**Proteome of human acute myeloid leukemia blasts from peripheral blood at diagnosis (1 to 504 of 5045)**

Leukemic cells were collected from the peripheral blood of adults with newly diagnosed acute myeloid leukemia, excluding acute promyelocytic leukemia. Because blasts made up most of the circulating white cells, density gradient separation alone gave highly enriched leukemic populations. The cells were cryopreserved in serum with DMSO, then lysed and measured by label-free shotgun proteomics.

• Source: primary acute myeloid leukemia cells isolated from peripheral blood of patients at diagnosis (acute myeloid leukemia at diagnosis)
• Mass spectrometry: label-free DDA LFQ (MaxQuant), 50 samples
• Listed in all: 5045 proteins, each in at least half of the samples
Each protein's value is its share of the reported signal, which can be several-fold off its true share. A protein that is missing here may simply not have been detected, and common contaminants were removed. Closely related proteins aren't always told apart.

gene	amount (%)
ACTB	4.1
H4C1	3.5
H2AC20/H2AC18	3.2
VIM	2
H3C15	1.8
H2BC4	1.7
MPO	1.6
GAPDH	1.1
ENO1	1
ANXA1	0.85
MYH9	0.83
FLNA	0.72
LYZ	0.72
H1-2	0.71
AHNAK	0.63
CFL1	0.6
ATP5F1B	0.59
HNRNPA2B1	0.57
LCP1	0.56
EEF1A1/EEF1A1P5	0.53
TUBA1B	0.51
TUBB4B	0.51
CSE1L	0.51
HNRNPU	0.5
HSPD1	0.49
PKM	0.46
LMNB1	0.46
HSPA8	0.44
HSP90AB1	0.42
CALR	0.42
TKT	0.41
H1-5	0.41
H3-3A	0.41
HNRNPA1	0.4
TLN1	0.4
PPIA	0.4
NCL	0.4
ANXA2/ANXA2P2	0.39
MSN	0.38
S100A9	0.38
HSP90B1	0.38
HNRNPK	0.38
CAT	0.37
H3C1/H3-4/H3-5	0.36
ATP5F1A	0.36
S100A8	0.36
PGK1	0.35
CORO1A	0.35
TPI1	0.35
PFN1	0.34
PDIA3	0.34
NPM1	0.32
PRKDC	0.31
TPM3	0.3
EEF2	0.29
CLTC	0.29
ANXA6	0.29
ARHGDIB	0.29
MACROH2A1	0.27
HSPA5	0.26
HMGB2	0.26
ALDOA	0.26
HSP90AA1	0.25
HMGB1/HMGB1P1	0.25
YWHAZ	0.24
HNRNPM	0.23
SERPINB1	0.23
ACTN4	0.23
XRCC5	0.23
HNRNPD	0.23
GANAB	0.23
GSTP1	0.22
P4HB	0.22
TAGLN2	0.21
HNRNPA3	0.2
LDHA	0.2
XRCC6	0.2
HSPA1B/HSPA1A	0.2
MDH2	0.2
TALDO1	0.19
H2BC21	0.19
HNRNPC	0.19
AK2	0.19
GSN	0.19
HNRNPH1	0.18
CAP1	0.18
IDH2	0.18
SFPQ	0.18
DDX39B	0.18
CANX	0.18
VCP	0.17
TUBB	0.17
PARP1	0.16
PTBP1	0.16
SLC25A6	0.16
DHX9	0.16
UBA1	0.16
LGALS1	0.15
HADHA	0.15
ACTR3	0.15
SAMHD1	0.15
HNRNPL	0.15
IQGAP1	0.14
TUFM	0.14
NONO	0.14
PLEC	0.14
S100A4	0.14
RPS6	0.13
RPSA	0.13
ILF3	0.13
H2AC6/H2AC25/H2AC4	0.13
RPN1	0.13
S100A11	0.13
RPLP1	0.13
PDIA6	0.12
MATR3	0.12
CLIC1	0.12
HNRNPF	0.12
PGD	0.12
HNRNPR	0.12
CTSG	0.12
LMNA	0.12
LDHB	0.12
MNDA	0.12
DDX17	0.11
PRDX3	0.11
PGAM1	0.11
ITGB2	0.11
ACAD9	0.11
HNRNPUL2	0.11
YWHAE	0.11
RACK1	0.11
RPS3A	0.11
ANP32A	0.11
WDR1	0.1
GLUD1/GLUD2	0.1
PRDX1	0.1
RPL3	0.1
ESYT1	0.1
HMGN2	0.1
ANXA5	0.1
MYL6	0.099
TRIM28	0.099
CTSD	0.099
RPN2	0.099
PTMA	0.098
CALM1	0.098
RPS4X	0.098
NUMA1	0.097
SET	0.097
EIF4A1	0.096
ILF2	0.096
GDI2	0.095
ACO2	0.094
HADHB	0.093
DYNC1H1	0.093
ACTN1	0.093
PCBP1	0.092
SNRNP200	0.092
HP1BP3	0.091
HSPA9	0.09
GNAI2	0.089
VDAC1	0.089
RPS3	0.089
PRPF8	0.088
GPI	0.086
RAN	0.086
H1-4	0.086
RPL4	0.085
CBX3	0.085
TPP1	0.085
RPL7	0.084
ARPC1B	0.084
RBMX	0.084
PPIB	0.083
SLC25A3	0.083
APEX1	0.083
UGGT1	0.083
YWHAB	0.081
KPNB1	0.081
PHB1	0.08
CAPG	0.079
PHB2	0.079
RNH1	0.079
RPLP0/RPLP0P6	0.078
RBBP4	0.078
CS	0.078
RPLP2	0.078
SF3B1	0.077
EEF1G	0.077
EIF4A3	0.075
RPS2	0.075
KHSRP	0.075
SRSF1	0.075
TOP2B	0.074
PRDX5	0.074
RPS8	0.074
RAC2	0.074
RHOA	0.074
RPS7	0.074
LRPPRC	0.073
HLA-B	0.073
VCL	0.073
PDIA4	0.073
CCT3	0.073
HNRNPAB	0.073
SRSF3	0.072
NME2	0.072
ACADVL	0.071
RPL7A	0.071
RPL5	0.071
ECH1	0.071
SF3B3	0.071
SND1	0.07
CAPZA1	0.07
FERMT3	0.07
COMT	0.07
ARF1	0.069
UQCRC1	0.068
FBL	0.068
CAPZB	0.068
EFTUD2	0.068
RPS13	0.068
YWHAG	0.067
DOCK8	0.067
NOP56	0.067
CCT2	0.067
CCT6A	0.067
SYNCRIP	0.067
RPS5	0.066
MYO1G	0.066
HSPE1	0.066
PRDX6	0.065
ALB	0.065
PTPRC	0.065
TCP1	0.065
TUBB8/TUBB8B	0.065
EIF5A/EIF5AL1	0.065
SPTAN1	0.065
ARPC2	0.065
PARK7	0.064
NNT	0.064
COPA	0.064
ACTR2	0.064
RPS27A/UBB/UBC	0.064
DPP7	0.063
VDAC2	0.062
SPTBN1	0.062
ERP29	0.061
ARHGDIA	0.061
PTPN6	0.061
ACLY	0.061
EIF3A	0.061
ACAA2	0.06
PABPC1	0.06
ANXA4	0.06
ATP2A3	0.059
GPX1	0.059
RAB7A	0.059
CAPN1	0.059
PRKCSH	0.059
CCT5	0.058
H2AZ2/H2AZ1	0.058
DOCK2	0.058
MDH1	0.058
LMNB2	0.058
RPL10A	0.057
HSD17B4	0.057
HNRNPA0	0.057
RCC2	0.057
PPP1CA	0.057
RPS12	0.056
RPL8	0.056
RPL10	0.056
TMPO	0.056
RPS17	0.056
SSB	0.055
HNRNPUL1	0.055
VDAC3	0.055
CAPNS1	0.055
RPS18	0.054
TPM4	0.054
CYBB	0.054
ITGAM	0.054
IMMT	0.053
PRPF19	0.053
DLD	0.053
SNRPD1	0.053
SUN2	0.053
MT-CO2	0.052
PEBP1	0.052
DDOST	0.052
MYL12A/MYL12B	0.052
U2AF2	0.052
PSME2	0.052
ACTG1	0.052
UQCRC2	0.051
SF3B2	0.051
HSD17B10	0.051
CCT7	0.051
HBD	0.051
SLC25A5	0.051
ETFA	0.051
SEPTIN1	0.051
STIP1	0.05
ANXA11	0.05
HADH	0.05
ERH	0.05
PLEK	0.05
CHD4	0.05
CCT4	0.049
TPR	0.049
ATP5PO	0.049
HK1	0.049
PA2G4	0.049
FUS	0.049
SNRPD3	0.049
SCCPDH	0.049
RPL12	0.049
ACAT1	0.048
H1-10	0.048
FUBP1	0.048
NUP210	0.048
SRSF7	0.048
SDHA	0.048
PYGL	0.048
HDGF	0.048
RALY	0.047
RPL27	0.047
APMAP	0.047
DDX1	0.047
DHX15	0.047
NUP205	0.047
RPS11	0.047
B2M	0.047
GSTK1	0.047
FLNB	0.047
SF3A3	0.047
CCT8	0.046
HYOU1	0.046
RPS9	0.046
PCBP2	0.046
SERPINA1	0.046
GNB2	0.046
PSME1	0.046
PSAP	0.045
PNP	0.045
APRT	0.045
SOD2	0.045
RPS10	0.045
PPP2R1A	0.045
RPL13	0.045
RAP1B/RAP1BL	0.045
RPL18	0.045
RAB11B	0.044
G6PD	0.044
EEF1D	0.044
NOP58	0.044
CDC42	0.044
CYB5R3	0.044
IFI16	0.043
ATP5F1C	0.043
MCM3	0.043
AP2B1	0.043
SMC1A	0.043
PPM1F	0.043
FH	0.043
HCLS1	0.043
DDB1	0.043
HLA-A	0.043
SUPT16H	0.043
RPS14	0.043
SOD1	0.042
HSPA4	0.042
ANXA7	0.042
ANP32B	0.042
ME2	0.042
LTA4H	0.042
PRDX2	0.042
RPS19	0.042
SMARCC2	0.042
EPRS1	0.042
ATP6V1A	0.042
CCAR2	0.041
TRA2B	0.041
LBR	0.041
RPL17	0.041
RTN4	0.041
KHDRBS1	0.041
SNRPD2	0.041
XPO1	0.041
THBS1	0.041
SRP14	0.04
CA1	0.04
COX5A	0.04
FKBP5	0.04
FTL	0.04
CPT1A	0.04
COX4I1	0.04
YBX1	0.04
ELANE	0.04
MCM6	0.04
COPB1	0.04
ATP5PD	0.04
ALYREF	0.04
RPL11	0.04
RAB1A	0.039
DEK	0.039
MCM7	0.039
SQOR	0.039
ARHGAP1	0.039
F13A1	0.039
RPL23A	0.039
RPL23	0.039
RPS20	0.039
MCM4	0.039
OGDH	0.039
STING1	0.039
HINT1	0.039
H1-3	0.038
GOT2	0.038
RPS16	0.038
DPYSL2	0.038
SMC3	0.038
IQGAP2	0.038
TARDBP	0.038
COPB2	0.038
TOP1	0.038
PFKL	0.038
RPL22	0.038
ESYT2	0.037
IDH1	0.037
RPL15	0.037
HNRNPDL	0.037
RPL9	0.037
GTF2I	0.037
U2AF1	0.037
TXNDC5	0.037
MVP	0.037
CAND1	0.037
RPL27A	0.037
PLIN3	0.037
NDUFS1	0.037
ATP5PB	0.037
RNASE3	0.037
ATL3	0.037
RUVBL1	0.037
PSMA1	0.037
GATD3	0.037
PUF60	0.036
EP400	0.036
DIAPH1	0.036
RPL13A	0.036
SERBP1	0.036
VPS35	0.036
SRSF2	0.035
PGM2	0.035
DAZAP1	0.035
ARPC4	0.035
LMAN2	0.035
PML	0.035
PDCD6IP	0.035
DKC1	0.035
SHMT2	0.035
COTL1	0.034
RPL30	0.034
RTCB	0.034
POP1	0.034
MYO1F	0.034
UNC13D	0.034
RNF213	0.034
RAB14	0.034
SSRP1	0.034
YWHAH	0.034
ZYX	0.034
TAF15	0.034
SF3A1	0.034
SCAF8	0.033
PCNA	0.033
RPL19	0.033
SAFB	0.033
RBM14	0.033
NASP	0.033
RPA1	0.033
RPS25	0.033
LSP1	0.033
GNB1	0.033
TWF2	0.033
EZR	0.033
COPG1	0.033
PSMA7	0.033
BCAP31	0.033
YWHAQ	0.033
EIF3B	0.032
FAM114A2	0.032
RPL21	0.032
MCM5	0.032
PDHA1	0.032
SH3BGRL3	0.032
LONP1	0.032
API5	0.032
ATIC	0.032
RPL26	0.032
PSMA2	0.032

Neutrophil granule and myeloid proteins, including myeloperoxidase, lysozyme and the S100A8/S100A9 pair, rank among the most abundant, which reflects partial myeloid differentiation in many leukemias. The list pools many patients whose leukemias differ in genetics and differentiation stage, so any single patient's profile may differ considerably.